== C2H11orf68 Chromosome 2 C11orf68 homolog, Sus scrofa [F1RU27] ==

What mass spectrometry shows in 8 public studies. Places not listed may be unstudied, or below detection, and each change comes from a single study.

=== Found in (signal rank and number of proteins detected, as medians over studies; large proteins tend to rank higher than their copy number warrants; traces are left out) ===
- artery	rank 700 of 2100 (1 study)
- lung	rank 1900 of 6100 (1 study)
- lung	rank 2000 of 4600 (1 study)
- skeletal muscle	rank 1700 of 3000 (1 study)
- pancreas	rank 2500 of 6000 (1 study)
- heart left ventricle	rank 2000 of 3500 (1 study)
- caudate nucleus	rank 3000 of 5100 (1 study)
- liver	rank 3300 of 5600 (1 study)